## TSPAN9 (Tetraspanin-9), Homo sapiens

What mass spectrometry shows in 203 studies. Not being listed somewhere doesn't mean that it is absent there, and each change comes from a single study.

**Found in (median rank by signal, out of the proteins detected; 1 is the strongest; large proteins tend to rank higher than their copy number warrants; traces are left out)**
• occipital artery: #690 of 4200 (1 study)
• temporal artery: #940 of 4200 (1 study)
• platelets: #1000 of 3500 (5 studies, 140 to 2000)
• blood platelets: #780 of 1900 (3 studies, 690 to 1100)
• thoracic aorta: #1600 of 6800 (1 study)
• germinal vesicle oocytes: #1600 of 6000 (1 study)
• blood: #1300 of 3400 (1 study)
• heart: #1500 of 4300 (2 studies, 1000 to 2000)
• urine: #970 of 1400 (2 studies, 590 to 1300)
• blood outgrowth endothelial cells: #2300 of 8300 (1 study)
• liver endothelial cells: #2400 of 8400 (1 study)
• pancreatic tumor: #2300 of 7600 (1 study)
• lung: #2100 of 5800 (3 studies, 1600 to 5000)
• endothelial colony forming cells: #2600 of 8300 (1 study)
• liver: #2000 of 4800 (12 studies, middle half 1700 to 2600)
• glomerulus: #1600 of 2900 (2 studies, 1000 to 2100)
• interventricular septum: #2100 of 5400 (1 study)
• left ventricle: #2400 of 6700 (2 studies, 2200 to 2600)
• femoral artery: #1800 of 3600 (1 study)
• bile duct: #2100 of 4600 (1 study)
• cardiac endothelial cells: #2900 of 8400 (1 study)
• astrocytes (Homo sapiens with Severe acute respiratory syndrome coronavirus 2): #2400 of 5600 (1 study)
• ovary: #2000 of 3600 (2 studies, 1400 to 2500)
• astrocytes (Homo sapiens with Human immunodeficiency virus 1 with Severe acute respiratory syndrome coronavirus 2): #2600 of 5600 (1 study)
• HUVEC: #3300 of 8500 (1 study)
• lung endothelial cells: #3300 of 8500 (1 study)
• kidney organoids: #2300 of 4200 (1 study)
• head and neck squamous cell carcinoma tumor: #3400 of 9200 (1 study)
• astrocytes: #2700 of 5600 (1 study)
• aortic endothelial cells: #3400 of 8600 (1 study)
• induced hepatocytes: #2800 of 5900 (1 study)
• hepatocytes: #2800 of 5100 (3 studies, 2600 to 3000)
• brain endothelial cells: #3600 of 8500 (1 study)
• articular chondrocytes: #3300 of 7200 (1 study)
• coronary artery endothelial cells: #2700 of 4800 (1 study)
• frontal cortex: #2500 of 4100 (1 study)
• iPSC-derived astrocytes: #3200 of 6900 (3 studies, 3200 to 3900)
• kidney endothelial cells: #3600 of 8500 (1 study)
• olfactory mucosa: #2300 of 3300 (1 study)
• T cells: #2500 of 4000 (1 study)
• carotid atherosclerotic plaque: #2700 of 4400 (1 study)
• kidney cortex: #2800 of 4600 (2 studies, 1900 to 3600)
• dermal fibroblasts: #3000 of 5700 (1 study)
• glioma stem cells: #3800 of 8500 (2 studies, 1600 to 6000)
• skin fibroblasts: #3600 of 7300 (2 studies, 2900 to 4200)
• dermal lymphatic endothelial cells: #2800 of 4600 (1 study)
• mesangial cells: #3600 of 6800 (1 study)
• medulloblastoma: #3900 of 8200 (1 study)
• liver spheroids: #3400 of 5900 (1 study)
• medulloblastoma tumor: #4000 of 8300 (1 study)
• breast: #3800 of 7300 (1 study)
• ovarian tumor: #4200 of 8900 (1 study)
• myocardium: #3500 of 6000 (1 study)
• primary hepatocytes: #3300 of 5400 (2 studies, 3000 to 3600)
• foreskin fibroblasts: #3800 of 7200 (1 study)
• IMR-90 cells: #4000 of 7500 (1 study)
• HepG2 cells: #4100 of 7700 (11 studies, middle half 3500 to 5000)
• heart left ventricle: #3500 of 5600 (2 studies, 1600 to 5400)
• ARPE-19 cells: #3800 of 6600 (2 studies, 2500 to 5200)
• SK-N-BE(2) cells: #4100 of 7600 (1 study)
• metastatic pancreatic ductal adenocarcinoma tumor: #4000 of 7000 (1 study)
• liver sinusoidal endothelial cells: #3900 of 6800 (1 study)
• RD cells: #3400 of 5100 (1 study)
• liver metastasis: #4100 of 7000 (1 study)
• LPS141 cells: #4500 of 8200 (1 study)
• iPSC-derived neurons: #4400 of 7500 (2 studies, 4300 to 4400)
• osteoblasts: #4300 of 7100 (1 study)
• kidney tubulointerstitium: #4200 of 6800 (1 study)
• induced pluripotent stem cells: #4500 of 7500 (4 studies, 4100 to 4800)
• SW480 cells: #4700 of 8200 (2 studies, 4400 to 5000)
• colorectal tumor: #5300 of 10000 (1 study)
• placenta barrier model: #4500 of 7000 (1 study)
• HEK293T cells: #5200 of 9100 (2 studies, 4300 to 6100)
• MCF10A cells: #5000 of 8300 (2 studies, 4200 to 5800)
• U2OS cells: #5100 of 8700 (3 studies, 2900 to 5800)
• iPSC-derived cardiomyocytes: #4400 of 6500 (3 studies, 4000 to 4700)
• HCT116 cells: #4900 of 7900 (2 studies)
• dermal microvascular endothelial cells: #4500 of 6500 (1 study)
• HEK293 cells: #5200 of 8700 (3 studies, 4100 to 5900)
• bone marrow mesenchymal stem cells: #4700 of 7100 (1 study)
• MDA-MB-468 cells: #5900 of 11000 (1 study)
• MDA-MB-231 cells: #5500 of 9300 (2 studies, 5200 to 5700)
• embryoid bodies: #4800 of 7200 (1 study)
• A549 cells: #5100 of 7900 (3 studies, 1200 to 6000)
• Flp-In T-REx 293 cells: #5200 of 8300 (1 study)
• fibroblasts: #5000 of 7600 (1 study)
• A-498 cells: #4900 of 7400 (1 study)
• LNCaP cells: #5500 of 8800 (1 study)
• trophectoderm-like cells: #5500 of 8600 (1 study)
• kidney tubular epithelial cells: #5700 of 9200 (1 study)
• renal proximal tubular epithelial cells: #5200 of 7500 (1 study)
• HT-1080 cells: #5600 of 8500 (2 studies, 5400 to 5700)
• Huh7 cells: #5800 of 9000 (2 studies, 5600 to 6000)
• lentoid bodies: #6100 of 8700 (1 study)

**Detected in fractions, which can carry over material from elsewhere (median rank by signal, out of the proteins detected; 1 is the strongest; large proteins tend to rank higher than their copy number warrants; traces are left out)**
• ARPE-19 cells, extracellular vesicles: #91 of 1700 (1 study)
• glomerulus, cellular fraction: #160 of 2300 (1 study)
• HEK293T cells, extracellular vesicles: #180 of 2100 (3 studies, 170 to 660)
• lung, extracellular vesicles: #180 of 1800 (1 study)
• pancreatic stellate cells, cell surface: #200 of 1800 (1 study)
• endothelial cells, extracellular vesicles: #170 of 1100 (1 study)
• REH cells, cell surface: #260 of 2300 (1 study)
• cardiac progenitor cells, extracellular vesicles: #170 of 960 (2 studies, 110 to 240)
• iPSC-derived astrocytes, extracellular vesicles: #500 of 3600 (1 study)
• OVCAR-8 cells, cell surface: #300 of 1300 (1 study)
• kidney tubulointerstitium, cellular fraction: #380 of 2000 (1 study)
• MDA-MB-231 cells, extracellular vesicles: #350 of 1600 (2 studies, 200 to 500)
• iPSC-derived astrocytes, extracellular vesicles (Homo sapiens with JC polyomavirus): #540 of 3600 (1 study)
• MIA PaCa-2 cells, cell surface: #330 of 1300 (1 study)
• T128 cells, cell surface: #490 of 2800 (1 study)
• glioma cells, extracellular vesicles: #300 of 980 (1 study)
• MIHA cells, extracellular vesicles: #410 of 1800 (1 study)
• blood plasma, extracellular vesicles: #420 of 1800 (3 studies, 240 to 500)
• ARPE-19 cells, early endosomes: #530 of 2600 (1 study)
• OMM2.5 cells, extracellular vesicles: #480 of 1600 (1 study)
• SW480 cells, culture medium: #880 of 5100 (1 study)
• trophectoderm stem cells, extracellular vesicles: #590 of 2300 (1 study)
• LAPC-4 cells, extracellular vesicles: #1000 of 5600 (1 study)
• Kelly cells, plasma membrane: #790 of 3400 (1 study)
• SK-N-BE(2)-C cells, plasma membrane: #1200 of 4900 (1 study)
• neuroblastoma xenograft, plasma membrane: #1200 of 4300 (1 study)
• SK-N-AS cells, plasma membrane: #1300 of 4400 (1 study)
• rhabdomyosarcoma cells, membranes: #1300 of 4500 (1 study)
• cerebral cortex, microvessels: #1600 of 6100 (1 study)
• NB-EBC1 cells, plasma membrane: #1400 of 5000 (1 study)
• LS1034 cells, culture medium: #1700 of 5700 (1 study)

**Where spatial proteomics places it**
• plasma membrane: MRC-5 cells, U2OS cells

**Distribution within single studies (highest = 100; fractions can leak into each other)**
• biliary tract cancer cell lines 100, thyroid cancer cells 99, pleura cancer cell lines 79, central nervous system cancer cell lines 78, down to haematopoietic and lymphoid cancer cell lines 14
• MDA-MB-157 cells 100, HCC1143 cells 82, HCC38 cells 76, BT-20 cells 75, down to MCF7 cells 31
• REH cells cell surface 100, RS4;11 cells cell surface 8
• ALL-PO cells 100, REH cells 78, COG-LL-355h cells 71, TANOUE cells 57, down to SEM cells 10
• fractions of trophectoderm stem cells: extracellular vesicles 100
• SK-N-AS cells 100, CAL-33 cells 86, HEK293T cells 53
• fractions of MDA-MB-231 cells: small extracellular vesicles 100, large extracellular vesicles 19, motile vesicles 15, blebbisomes 11

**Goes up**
• gefitinib (48 h) vs untreated, both with control siRNA, in human A431 epidermoid carcinoma cells: 1.9x (n=3)
• gefitinib (48 h) vs untreated, both with BCL6 siRNA, in human A431 epidermoid carcinoma cells: 1.3x (n=3)
• osteogenic induction for 14 days vs growth medium (day 0), mock control cells, in human ASC/TERT1 adipose-derived mesenchymal stem cells carrying an empty vector: 1.8x (n=3)
• 1% O2 vs 20% O2 for 7 days, in primary human coronary artery endothelial cells cultured for 7 days: 3.3x (n=5)
• covalent PIN1 inhibitor CL41 vs DMSO, in cultured human cells: 1.6x (n=2)
• covalent PIN1 inhibitor CL71 vs DMSO, in cultured human cells: 1.6x (n=2)
• covalent PIN1 inhibitor CL74 vs DMSO, in cultured human cells: 1.3x (n=2)
• conversion into adipocyte-like cells vs non-converted fibroblasts, in normal human dermal fibroblasts cultured in vitro: 3.9x (n=6)
• YRDC knockdown vs control knockdown, both in high threonine medium, in human GSC456 glioblastoma stem cells: 1.5x (n=4)
• gefitinib-resistant HCC827/GR vs parental HCC827, in human HCC827 lung adenocarcinoma cells: 3x (n=3)
• chronic heat stress 39 °C for 4 days vs 37 °C, wild type, in human HEK293T cells: 1.9x (n=3)
• cysteine-free medium vs complete medium (24 h), in human HEK293T cells: 2.6x (n=4)
• MG132 vs DMSO in complete medium, in human HEK293T cells: 2.5x (n=4)
• MG132 (from 2 h after infection) vs no MG132, in vaccinia virus infection at 12 h, in human HFFF-TERT fibroblasts: 1.4x (n=3)
• Torin2 (24 h) vs DMSO, in human HMC3 microglial cells: 1.7x (n=3)
• RSL3 vs vehicle (DMSO), in human HT-1080 fibrosarcoma cells: 1.3x (n=3)
• PHD2 and GSTP1 double knockout vs control, in human HT29 colorectal cancer cells: 1.5x (n=3)
• 10 mM FAC vs untreated, in human Huh7 hepatoma cells: 2x (n=4)
• 10 mM FAC with copper vs untreated, in human Huh7 hepatoma cells: 1.8x (n=4)
• induced hepatocytes vs iPSCs, both control, in induced hepatocytes differentiated from human iPSCs in culture vs human induced pluripotent stem cells: 2x (n=5)
• day 60 vs day 5 of maturation, wild type, in human iPSC-derived cardiomyocytes: quantified only in WT day 60 flat (n=3)
• day 17 of differentiation vs day 0, in human induced pluripotent stem cells differentiated into keratinocytes in culture: 1.7x (n=5)
• day 7 of differentiation vs day 0 iPSCs, in human Ff-I01 iPSCs differentiated into hepatocyte-like cells in 2D culture: 1.9x (n=3)
• day 9 of differentiation vs day 0 iPSCs, in human Ff-I01 iPSCs differentiated into hepatocyte-like cells in 2D culture: 2.6x (n=3)
• day 11 of differentiation vs day 0 iPSCs, in human Ff-I01 iPSCs differentiated into hepatocyte-like cells in 2D culture: 3.7x (n=3)
• day 13 of differentiation vs day 0 iPSCs, in human Ff-I01 iPSCs differentiated into hepatocyte-like cells in 2D culture: 8.2x (n=3)
• day 17 of differentiation vs day 0 iPSCs, in human Ff-I01 iPSCs differentiated into hepatocyte-like cells in 2D culture: 2.6x (n=2)
• pitavastatin (24 h) vs DMSO, in BRAF-inhibitor resistant cells, in human K029A melanoma cells: 1.3x (n=3)
• differentiation day 2 (48 h) vs proliferating myoblasts (day -1), in immortalized human KM155C25 skeletal muscle satellite cells: 1.6x (n=3)
• differentiation day 3 (72 h) vs proliferating myoblasts (day -1), in immortalized human KM155C25 skeletal muscle satellite cells: 2.2x (n=3)
• differentiation day 4 (96 h) vs proliferating myoblasts (day -1), in immortalized human KM155C25 skeletal muscle satellite cells: 1.9x (n=3)
• day 15 of differentiation vs day 0, wild type, in human LUHMES cells differentiated towards neurons in culture: 3x (n=3)
• palbociclib (7 days) vs DMSO, in serum-containing medium, in human MDA-MB-231 breast cancer cells: 2.6x (n=2)
• palbociclib (7 days) vs DMSO, serum-free medium for the last 24 h, in human MDA-MB-231 breast cancer cells: 1.3x (n=3)
• RMC-7977 (168 h) vs DMSO, in human PANC-1 pancreatic cancer cells: 2.1x (n=3)
• differentiated vs undifferentiated, wild type, in human SH-SY5Y neuroblastoma cells: 3.6x (n=3)

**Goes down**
• 22Rv1 prostate cancer cells vs benign RWPE-1 cells, both in MEM, in human 22Rv1 prostate cancer cells vs human RWPE-1 benign prostate epithelial cells: quantified only in RWPE-1 MEM (n=3)
• influenza A virus infection (18 h) vs mock, in human A549 cells: 2x (n=3)
• adrenocortical tumour vs normal adrenal tissue, in adrenal gland tissue from children: 2.3x (n=32)
• LPS (24 h) vs untreated, in differentiated polarized monolayers of human ARPE-19 cells: 1.5x (n=3)
• COVID-19 patients vs healthy controls, in high-abundance-protein-depleted serum from adult humans: 1.4x (n=7)
• development group (neonates and infants) vs children and adults, in brain microvessels isolated from post-mortem human cortex: 1.8x (n=10)
• 5 µM DDI199 (48 h) vs untreated, in patient-derived GNS166 glioma stem cells: 8.2x (n=3)
• 5 µM FRB44 vs untreated, in patient-derived GNS166 glioma stem cells cultured as adherent neural stem cell cultures: 2.9x (n=4)
• 5 µM FRB56 vs untreated, in patient-derived GNS166 glioma stem cells cultured as adherent neural stem cell cultures: 3.2x (n=4)
• doxycycline-induced AFG3L2 E408Q vs uninduced (DMSO), in human HEK cells with inducible His-tagged AFG3L2: 1.6x (n=5)
• doxycycline-induced SPG7 E409Q vs uninduced (DMSO), in human HEK cells with inducible His-tagged SPG7: 1.9x (n=5)
• vaccinia virus infection (18 h) vs mock, in human HFFF-TERT fibroblasts, cell-surface glycoprotein enrichment: 1.9x (n=2)
• NCGC-6782 (1 µM, 24 h) vs DMSO, in human HT-1080 cells: 3.1x (n=4)
• MERS-CoV infection (24 h) vs mock, in human Huh7 hepatoma cells: 1.5x (n=3)
• chronic BRAF-inhibitor resistant vs parental, both DMSO-treated, in human K029A melanoma cells: 1.7x (n=3)
• hepatocellular carcinoma tumor vs adjacent non-tumor tissue, in liver tissue from patients with hepatocellular carcinoma: 3.9x (n=124)
• LNCaP prostate cancer cells vs benign RWPE-1 cells, both in MEM, in human LNCaP prostate cancer cells vs human RWPE-1 benign prostate epithelial cells: 1.7x (n=3)
• lung tumor vs normal tumor-adjacent tissue, in lung tissue of non-small cell lung cancer patients: 2.2x (n=25)
• transformed M1B26 cells vs MCF10A cells, in FACS-sorted green-labelled human M1B26 cells (transformed MCF10A derivative) vs FACS-sorted red-labelled human MCF10A breast epithelial cells: 1.8x (n=5)
• TGFb1 (20 ng/ml, 5 h) vs untreated, both with control siRNA, in conditioned medium of immortalized Duchenne muscular dystrophy human myotubes: 3x (n=3)
• TGFb1 (20 ng/ml, 5 h) vs untreated, both with SETDB1 knockdown, in conditioned medium of immortalized Duchenne muscular dystrophy human myotubes: 3.7x (n=3)
• IFN-γ (48 h) vs no IFN-γ, both with negative control siRNA, in human NCI-H1944 lung adenocarcinoma cells: 1.4x (n=3)
• 5 uM brequinar (7 days) vs DMSO, in human PaTu-8902 pancreatic cancer cells: 1.7x (n=3)
• 5 uM brequinar (24 h) vs DMSO, in human PaTu-8988T pancreatic cancer cells: 1.4x (n=3)
• PC3 prostate cancer cells vs benign RWPE-1 cells, both in MEM, in human PC3 prostate cancer cells vs human RWPE-1 benign prostate epithelial cells: 2x (n=3)
• STAU1 knockdown vs control, in human RD embryonal rhabdomyosarcoma cells: 2.6x (n=3)
• 12 h after enzymatic dissociation vs undissociated monolayer, in human induced pluripotent stem cell-derived retinal pigment epithelium monolayers: 1.6x (n=3)
• acidic pH 6.4 vs pH 7.4, both in hypoxia, in human SW1222 colorectal cancer cells: 2.5x (n=3)
• SW620 vs SW480 cells, in human SW620 colorectal adenocarcinoma cells vs human SW480 colorectal adenocarcinoma cells: 1.7x (n=3)
• 2% DMSO vs N2B27 medium without DMSO, in human naive pluripotent stem cells differentiated in 2D culture toward trophectoderm: 1.5x
• temozolomide for 10 days vs untreated, in human U251 glioblastoma cells under continuous temozolomide treatment: 1.6x (n=5)

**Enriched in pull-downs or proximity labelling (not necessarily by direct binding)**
• anti-PD-L1 proximity biotinylation pull-down vs IgG1 isotype control, in streptavidin pull-downs of surface proximity-biotinylated proteins from human BLM melanoma cells: 3x (n=3)
• biotinylated glycoproteins vs non-biotinylated background, parental cells, in cell surface of human 293T cells: quantified only in PAR surface (n=4)
• with hydroxylamine vs without hydroxylamine, in acyl-biotin exchange pull-downs from human HEK293T cells: quantified only in with hydroxylamine (n=2)

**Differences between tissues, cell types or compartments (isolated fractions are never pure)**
• blood outgrowth endothelial cells vs umbilical vein endothelial cells, both untreated, in Homo sapiens: 1.7x higher (n=3)
• P2 subpopulation vs unfractionated bulk sEVs, in Homo sapiens cardiac progenitor cells extracellular vesicles: 2.9x higher (n=4)
• P1 vs P2 subpopulation, in small extracellular vesicles from human cardiac progenitor cell cultures, SEC-separated: 1.8x lower (n=4)
• P3 vs P2 subpopulation, in small extracellular vesicles from human cardiac progenitor cell cultures, SEC-separated: 3.7x lower (n=4)
• isolated cerebral vessels vs bulk cortical tissue, in cortical brain tissue of healthy adult humans: 15x higher (n=4)
• nuclear vs cytoplasmic fraction, mock-infected, in Homo sapiens foreskin fibroblasts: 2.1x higher (n=3)
• MoVes vs small EVs, in extracellular vesicles from human MDA-MB-231 breast cancer cells: 6.5x lower (n=3)
• RS4;11 B-ALL cells vs EBV B lymphoblastoid cells, in Homo sapiens cell surface: quantified only in RS4;11 (n=3)
• extracellular vesicles vs whole cell lysate, in Homo sapiens trophectoderm stem cells: quantified only in EVs (n=6)
• whole adipose tissue vs stromal vascular fraction, in Homo sapiens: 1.8x lower (n=7)